Cricetulus griseus H671_1g1639 (Ras-related protein Rab-8A)

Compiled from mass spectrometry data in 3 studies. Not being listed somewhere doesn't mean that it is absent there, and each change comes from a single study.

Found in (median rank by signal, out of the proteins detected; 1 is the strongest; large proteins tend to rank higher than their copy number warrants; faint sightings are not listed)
• CHO-K1 cells	rank 380 of 5500 (1 study)
• V79 cells	rank 840 of 2200 (1 study)
• CHO-K1GS cells	rank 3200 of 4700 (1 study)